## Sus scrofa asparagine--tRNA ligase, cytoplasmic isoform X1 (XP_005659544.1)

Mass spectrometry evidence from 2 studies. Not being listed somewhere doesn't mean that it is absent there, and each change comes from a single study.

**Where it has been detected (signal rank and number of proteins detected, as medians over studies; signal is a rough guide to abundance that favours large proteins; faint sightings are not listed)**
  skeletal muscle (thigh) — no. 940 of 1700 (1 study)
  heart — no. 980 of 1700 (1 study)
  skeletal muscle — no. 1100 of 2100 (1 study)
  skeletal muscle (upper arm) — no. 970 of 1600 (1 study)